# Arabidopsis thaliana TH2 Bifunctional TH2 protein, mitochondrial [F4KFT7]

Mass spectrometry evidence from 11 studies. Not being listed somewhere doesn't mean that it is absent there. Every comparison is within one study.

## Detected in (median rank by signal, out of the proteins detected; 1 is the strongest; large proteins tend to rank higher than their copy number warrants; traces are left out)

whole plant [rank 2000 of 8500 (2 studies, 1200 to 2800)]
mature pollen [rank 2000 of 3700 (1 study)]
leaf epidermis (Arabidopsis thaliana with Fusarium graminearum) [rank 2100 of 3600 (1 study)]
root [rank 2900 of 6600 (3 studies, 2500 to 2900)]
seedling [rank 2700 of 5700 (4 studies, 44 to 3500)]
shoot [rank 2600 of 4800 (2 studies, 2400 to 2900)]
seed [rank 4500 of 7800 (1 study)]

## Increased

nitrogen starvation vs control with nitrogen, in atg7 knockout — Arabidopsis thaliana plants — 1.7× (n=4)

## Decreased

nitrogen starvation vs control with nitrogen — Arabidopsis thaliana Col-0 plants — 5× (n=4)